## top2a.L – DNA topoisomerase 2, Xenopus laevis

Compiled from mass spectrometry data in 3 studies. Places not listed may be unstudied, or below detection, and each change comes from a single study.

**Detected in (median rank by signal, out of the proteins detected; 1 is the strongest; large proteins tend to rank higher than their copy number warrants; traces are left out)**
- oocytes | no. 1800 of 5100 (1 study)

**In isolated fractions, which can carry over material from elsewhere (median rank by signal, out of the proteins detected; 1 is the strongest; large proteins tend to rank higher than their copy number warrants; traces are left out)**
- egg extract, chromatin | no. 32 of 460 (1 study)

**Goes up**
- Xenopus laevis A6-MCI kidney epithelial cells (inducible Multicilin) | dexamethasone (24 h) vs not induced | 1.7× (n=3)